# DnaJ (Hsp40) homolog, subfamily C, member 5aa (dnajc5aa) in Danio rerio [Q6DGJ0]

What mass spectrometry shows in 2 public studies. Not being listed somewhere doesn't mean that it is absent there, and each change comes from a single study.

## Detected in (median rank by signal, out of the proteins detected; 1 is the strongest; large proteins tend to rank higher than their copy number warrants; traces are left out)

- telencephalon — #140 of 700 (1 study)
- tectum and habenula — #180 of 720 (1 study)
- medulla oblongata — #250 of 580 (1 study)
- eye — #700 of 2700 (1 study)